## Caenorhabditis elegans CELE_F53C11.5 (Zf-C3H1 domain-containing protein) [Q93763]

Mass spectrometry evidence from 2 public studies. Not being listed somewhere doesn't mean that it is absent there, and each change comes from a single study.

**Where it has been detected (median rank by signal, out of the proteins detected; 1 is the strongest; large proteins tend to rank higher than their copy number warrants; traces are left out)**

young adult [no. 3600 of 5400 (1 study)]

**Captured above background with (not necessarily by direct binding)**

streptavidin pull-downs of biotinylated proteins from whole Caenorhabditis elegans animals; DAF-16::TurboID pull-down vs control line pull-down, wild-type background: quantified only in DAF-16 wild type (n=3)
streptavidin pull-downs of biotinylated proteins from whole Caenorhabditis elegans animals; DAF-16::TurboID pull-down in daf-2(e1370) vs control line pull-down: quantified only in DAF-16 daf-2 (n=3)